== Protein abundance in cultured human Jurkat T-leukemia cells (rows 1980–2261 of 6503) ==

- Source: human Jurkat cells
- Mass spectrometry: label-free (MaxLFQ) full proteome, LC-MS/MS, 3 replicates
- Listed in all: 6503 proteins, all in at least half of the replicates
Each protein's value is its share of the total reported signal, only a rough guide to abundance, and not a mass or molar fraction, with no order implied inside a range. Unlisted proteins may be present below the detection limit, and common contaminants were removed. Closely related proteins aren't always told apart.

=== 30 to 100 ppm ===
Alanine--tRNA ligase, mitochondrial (AARS2); 3-ketoacyl-CoA thiolase, peroxisomal (ACAA1); Arf-GAP with coiled-coil, ANK repeat and PH domain-containing protein 1 (ACAP1); Golgi resident protein GCP60 (ACBD3); Medium-chain acyl-CoA ligase ACSF2, mitochondrial (ACSF2); Acylphosphatase-1 (ACYP1); Adipose-secreted signaling protein (ADISSP); Arf-GAP domain and FG repeat-containing protein 1 (AGFG1); A-kinase anchor protein 8 (AKAP8); Arachidonate 5-lipoxygenase-activating protein (ALOX5AP); AP-2 complex subunit mu (AP2M1); Amyloid beta A4 precursor protein-binding family B member 1-interacting protein (APBB1IP); ADP-ribosylation factor GTPase-activating protein 3 (ARFGAP3); E3 ubiquitin-protein ligase ARIH1 (ARIH1); Armadillo repeat-containing protein 1 (ARMC1); Armadillo repeat-containing protein 6 (ARMC6); Arsenite methyltransferase (AS3MT); Set1/Ash2 histone methyltransferase complex subunit ASH2 (ASH2L); Calcium-transporting ATPase type 2C member 1 (ATP2C1).
V-type proton ATPase subunit H (ATP6V1H); 2-oxoisovalerate dehydrogenase subunit alpha, mitochondrial (BCKDHA); Bridging integrator 2 (BIN2); Biorientation of chromosomes in cell division protein 1-like 1 (BOD1L1); Ribosome biogenesis protein BOP1 (BOP1); Bromodomain-containing protein 2 (BRD2); Bone marrow stromal antigen 2 (BST2); Uncharacterized protein C11orf98 (C11orf98); Calcium/calmodulin-dependent protein kinase type II subunit gamma (CAMK2G); Calpastatin (CAST); Chromobox protein homolog 1 (CBX1); Coiled-coil domain-containing protein 137 (CCDC137); PAT complex subunit CCDC47 (CCDC47); Coiled-coil domain-containing protein 86 (CCDC86); Girdin (CCDC88A); G2/mitotic-specific cyclin-B1 (CCNB1); T-cell surface glycoprotein CD1b (CD1B); T-cell surface antigen CD2 (CD2); T-cell surface glycoprotein CD3 delta chain (CD3D).
T-cell surface glycoprotein CD3 gamma chain (CD3G); T-cell surface glycoprotein CD5 (CD5); Cell division cycle protein 23 homolog (CDC23); Cell division cycle protein 27 homolog (CDC27); Cyclin-dependent kinase 9 (CDK9); Chromatin assembly factor 1 subunit B (CHAF1B); MICOS complex subunit MIC25 (CHCHD6); Chromodomain-helicase-DNA-binding protein 8 (CHD8); Charged multivesicular body protein 1a (CHMP1A); Charged multivesicular body protein 1b (CHMP1B); Charged multivesicular body protein 2a (CHMP2A); Charged multivesicular body protein 5 (CHMP5); Cold-inducible RNA-binding protein (CIRBP); CLIP-associating protein 1 (CLASP1); Clathrin light chain B (CLTB); Calponin-3 (CNN3); CCR4-NOT transcription complex subunit 9 (CNOT9); Protein canopy homolog 3 (CNPY3); COP9 signalosome complex subunit 7b (COPS7B).
Cytochrome c oxidase subunit 6B1 (COX6B1); Carboxypeptidase D (CPD); Copine-1 (CPNE1); Oxygen-dependent coproporphyrinogen-III oxidase, mitochondrial (CPOX); Casein kinase I isoform alpha (CSNK1A1/CSNK1A1L); Cleavage stimulation factor subunit 1 (CSTF1); Protein CutA (CUTA); Spliceosome-associated protein CWC27 homolog (CWC27); Cytochrome c (CYCS); Small ribosomal subunit protein mS29 (DAP3); DDB1- and CUL4-associated factor 13 (DCAF13); Deoxycytidylate deaminase (DCTD); DCN1-like protein 1 (DCUN1D1); DCN1-like protein 5 (DCUN1D5); Probable ATP-dependent RNA helicase DDX10 (DDX10); Probable ATP-dependent RNA helicase DDX20 (DDX20); Probable ATP-dependent RNA helicase DDX52 (DDX52); ATP-dependent RNA helicase DHX8 (DHX8); Disks large-associated protein 5 (DLGAP5).
DnaJ homolog subfamily A member 3, mitochondrial (DNAJA3); Dolichol-phosphate mannosyltransferase subunit 1 (DPM1); Proteasome adapter and scaffold protein ECM29 (ECPAS); Early endosome antigen 1 (EEA1); Selenocysteine-specific elongation factor (EEFSEC); Very long chain fatty acid elongase 5 (ELOVL5); Elongator complex protein 3 (ELP3); Transcription and mRNA export factor ENY2 (ENY2); ESF1 homolog (ESF1); Exocyst complex component 1 (EXOC1); Exocyst complex component 5 (EXOC5); Exosome complex component RRP4 (EXOSC2); Exosome complex component MTR3 (EXOSC6); Exosome complex component RRP43 (EXOSC8); Acyl-CoA 6-desaturase (FADS2); Fanconi anemia group D2 protein (FANCD2); FAST kinase domain-containing protein 2, mitochondrial (FASTKD2); F-box only protein 22 (FBXO22); FK506-binding protein 15 (FKBP15).
Protein farnesyltransferase/geranylgeranyltransferase type-1 subunit alpha (FNTA); Lysosomal alpha-glucosidase (GAA); Cyclin-G-associated kinase (GAK); Glutamate--cysteine ligase catalytic subunit (GCLC); GTPase IMAP family member 4 (GIMAP4); ARF GTPase-activating protein GIT1 (GIT1); Glia maturation factor beta (GMFB); Guanine nucleotide-binding protein G(I)/G(S)/G(O) subunit gamma-2 (GNG2); Dihydroxyacetone phosphate acyltransferase (GNPAT); G patch domain-containing protein 8 (GPATCH8); Glycerol-3-phosphate dehydrogenase 1-like protein (GPD1L); Gephyrin (GPHN); General transcription factor II-I (GTF2I); General transcription factor 3C polypeptide 3 (GTF3C3); 5'-deoxynucleotidase HDDC2 (HDDC2); Protein HGH1 homolog (HGH1); 3-hydroxyisobutyrate dehydrogenase, mitochondrial (HIBADH); Protein Hikeshi (HIKESHI); Heterogeneous nuclear ribonucleoprotein H2 (HNRNPH2).
Heterogeneous nuclear ribonucleoprotein L-like (HNRNPLL); Inactive hydroxysteroid dehydrogenase-like protein 1 (HSDL1); Heat shock protein 105 kDa (HSPH1); Intraflagellar transport protein 25 homolog (IFT25); NF-kappa-B essential modulator (IKBKG); Inner centromere protein (INCENP); Interferon regulatory factor 2-binding protein 2 (IRF2BP2); Pre-mRNA-splicing factor ISY1 homolog (ISY1); Lysine-specific demethylase 3B (KDM3B); KH domain-containing, RNA-binding, signal transduction-associated protein 3 (KHDRBS3); Outer kinetochore KNL1 complex subunit KNL1 (KNL1); Endoribonuclease LACTB2 (LACTB2); Ribosomal biogenesis protein LAS1L (LAS1L); Lymphocyte cytosolic protein 2 (LCP2); LEM domain-containing protein 2 (LEMD2); LIM domain and actin-binding protein 1 (LIMA1); LIM domain-containing protein 2 (LIMD2); Alpha-2-macroglobulin receptor-associated protein (LRPAP1); Protein LSM12 (LSM12).
Protein LSM14 homolog A (LSM14A); U6 snRNA-associated Sm-like protein LSm3 (LSM3); Putative RNA-binding protein Luc7-like 1 (LUC7L); Lysophospholipase-like protein 1 (LYPLAL1); Protein LZIC (LZIC); Protein MAK16 homolog (MAK16); Mitogen-activated protein kinase 3 (MAPK3); Methylcrotonoyl-CoA carboxylase beta chain, mitochondrial (MCCC2); Methionine aminopeptidase 2 (METAP2); Melanoma inhibitory activity protein 2 (MIA2); MICOS complex subunit MIC10 (MICOS10); Methylmalonyl-CoA mutase, mitochondrial (MMUT); U3 small nucleolar ribonucleoprotein protein MPP10 (MPHOSPH10); M-phase phosphoprotein 8 (MPHOSPH8); 55 kDa erythrocyte membrane protein (MPP1); Large ribosomal subunit protein uL1m (MRPL1); Large ribosomal subunit protein mL43 (MRPL43); Large ribosomal subunit protein uL29m (MRPL47); Large ribosomal subunit protein mL49 (MRPL49).
Small ribosomal subunit protein mS25 (MRPS25); RNA-binding protein Musashi homolog 2 (MSI2); Serine/threonine-protein kinase mTOR (MTOR); Metaxin-2 (MTX2); N-alpha-acetyltransferase 25, NatB auxiliary subunit (NAA25); Protein NDRG3 (NDRG3); NADH dehydrogenase [ubiquinone] 1 alpha subcomplex subunit 10, mitochondrial (NDUFA10); NADH dehydrogenase [ubiquinone] 1 alpha subcomplex subunit 13 (NDUFA13); NADH dehydrogenase [ubiquinone] 1 alpha subcomplex subunit 2 (NDUFA2); NADH dehydrogenase [ubiquinone] 1 alpha subcomplex subunit 8 (NDUFA8); NADH dehydrogenase [ubiquinone] 1 beta subcomplex subunit 11, mitochondrial (NDUFB11); NADH dehydrogenase [ubiquinone] iron-sulfur protein 6, mitochondrial (NDUFS6); Negative elongation factor C/D (NELFCD); Ribosome quality control complex subunit NEMF (NEMF); Cysteine desulfurase (NFS1); NHL repeat-containing protein 2 (NHLRC2); NIF3-like protein 1 (NIF3L1); Neurolysin, mitochondrial (NLN); Nucleolar protein 6 (NOL6).
NPC intracellular cholesterol transporter 2 (NPC2); Cytosolic purine 5'-nucleotidase (NT5C2); Cytosolic Fe-S cluster assembly factor NUBP2 (NUBP2); Nucleoporin NUP188 (NUP188); Nucleoporin p58/p45 (NUP58); Nuclear pore complex protein Nup88 (NUP88); Nuclear RNA export factor 1 (NXF1); ADP-ribose glycohydrolase OARD1 (OARD1); tRNA N6-adenosine threonylcarbamoyltransferase (OSGEP); Prenylcysteine oxidase 1 (PCYOX1); Programmed cell death protein 6 (PDCD6); PDZ and LIM domain protein 5 (PDLIM5); Glucose 1,6-bisphosphate synthase (PGM2L1); Glycerol-3-phosphate phosphatase (PGP); 14 kDa phosphohistidine phosphatase (PHPT1); Phosphatidylinositol 3-kinase regulatory subunit alpha (PIK3R1); Peptidyl-prolyl cis-trans isomerase NIMA-interacting 4 (PIN4); Phosphomannomutase 2 (PMM2); Pogo transposable element with ZNF domain (POGZ).
DNA-directed RNA polymerase I subunit RPA1 (POLR1A); Peptidyl-prolyl cis-trans isomerase G (PPIG); Serine/threonine-protein phosphatase PP1-gamma catalytic subunit (PPP1CC); Phostensin (PPP1R18); Serine/threonine-protein phosphatase 4 regulatory subunit 3A (PPP4R3A); Serine/threonine-protein phosphatase 6 regulatory subunit 1 (PPP6R1); 5'-AMP-activated protein kinase catalytic subunit alpha-1 (PRKAA1); cAMP-dependent protein kinase type II-alpha regulatory subunit (PRKAR2A); Phosphoribosyl pyrophosphate synthase-associated protein 1 (PRPSAP1); Proteasome subunit beta type-9 (PSMB9); Pseudouridylate synthase 1 homolog (PUS1); Ras-related protein Rab-33A (RAB33A); Ras-related protein Rab-39B (RAB39B); Rab GTPase-activating protein 1 (RABGAP1); Ras-related protein Ral-A (RALA); REST corepressor 1 (RCOR1); Retinol dehydrogenase 14 (RDH14); Receptor expression-enhancing protein 5 (REEP5); Regulator of G-protein signaling 10 (RGS10).
Chaperone Ric-8A (RIC8A); E3 ubiquitin-protein ligase RNF114 (RNF114); RNA-binding protein with serine-rich domain 1 (RNPS1); Rho-associated protein kinase 2 (ROCK2); Ras-related GTP-binding protein C (RRAGC); Arginine/serine-rich coiled-coil protein 2 (RSRC2); SR-related and CTD-associated factor 4 (SCAF4); Protein SDA1 homolog (SDAD1); SEC23-interacting protein (SEC23IP); Protein transport protein Sec24C (SEC24C); Nucleoporin SEH1 (SEH1L); Small EDRK-rich factor 2 (SERF2); Actin-histidine N-methyltransferase (SETD3); Spindle and kinetochore-associated protein 3 (SKA3); Neutral amino acid transporter B(0) (SLC1A5); Equilibrative nucleoside transporter 1 (SLC29A1); High affinity cationic amino acid transporter 1 (SLC7A1); SWI/SNF-related matrix-associated actin-dependent regulator of chromatin subfamily A containing DEAD/H box 1 (SMARCAD1); Structural maintenance of chromosomes protein 6 (SMC6).
Sperm-associated antigen 5 (SPAG5); Kinetochore protein Spc24 (SPC24); Signal peptidase complex subunit 3 (SPCS3); Msx2-interacting protein (SPEN); Sepiapterin reductase (SPR); RNA polymerase II subunit A C-terminal domain phosphatase SSU72 (SSU72); Syntaxin-12 (STX12); Syntaxin-binding protein 2 (STXBP2); Inactive C-alpha-formylglycine-generating enzyme 2 (SUMF2); ATP-dependent RNA helicase SUPV3L1, mitochondrial (SUPV3L1); Surfeit locus protein 4 (SURF4); Synergin gamma (SYNRG); Synaptophysin-like protein 1 (SYPL1); Transcription factor 7 (TCF7); Protein TFG (TFG); tRNA (guanine(6)-N(2))-methyltransferase THUMP3 (THUMPD3); Protein timeless homolog (TIMELESS); Translation machinery-associated protein 16 (TMA16); Calcium load-activated calcium channel (TMCO1).
Transmembrane emp24 domain-containing protein 4 (TMED4); Voltage-gated monoatomic cation channel TMEM109 (TMEM109); Transmembrane protein 214 (TMEM214); Tumor necrosis factor alpha-induced protein 8 (TNFAIP8); Mitochondrial import receptor subunit TOM20 homolog (TOMM20); Mitochondrial import receptor subunit TOM5 homolog (TOMM5); TRAF3-interacting JNK-activating modulator (TRAF3IP3); Multifunctional methyltransferase subunit TRM112-like protein (TRMT112); CCA tRNA nucleotidyltransferase 1, mitochondrial (TRNT1); Tubulin gamma-1 chain (TUBG1/TUBG2); Gamma-tubulin complex component 2 (TUBGCP2); Ubiquitin-conjugating enzyme E2 S (UBE2S); Uridine-cytidine kinase 2 (UCK2); E3 ubiquitin-protein ligase UHRF1 (UHRF1); Nucleolar pre-ribosomal-associated protein 1 (URB1); Ubiquitin carboxyl-terminal hydrolase 10 (USP10); Probable U3 small nucleolar RNA-associated protein 11 (UTP11); U3 small nucleolar RNA-associated protein 4 homolog (UTP4); Vesicle-associated membrane protein 5 (VAMP5).
Deubiquitinating protein VCPIP1 (VCPIP1); Vacuolar protein-sorting-associated protein 25 (VPS25); Vacuolar protein sorting-associated protein 26A (VPS26A); Vacuolar protein sorting-associated protein 37B (VPS37B); Actin-binding protein WASF2 (WASF2); WASH complex subunit 5 (WASHC5); WD repeat-containing protein 44 (WDR44); Exportin-7 (XPO7); 5'-3' exoribonuclease 1 (XRN1); Tyrosine--tRNA ligase, mitochondrial (YARS2); ATP-dependent zinc metalloprotease YME1L1 (YME1L1); Zinc finger CCCH domain-containing protein 13 (ZC3H13); Zinc finger matrin-type protein 2 (ZMAT2); Zinc finger MYM-type protein 4 (ZMYM4); E3 ubiquitin-protein ligase ZNF598 (ZNF598); Centromere/kinetochore protein zw10 homolog (ZW10).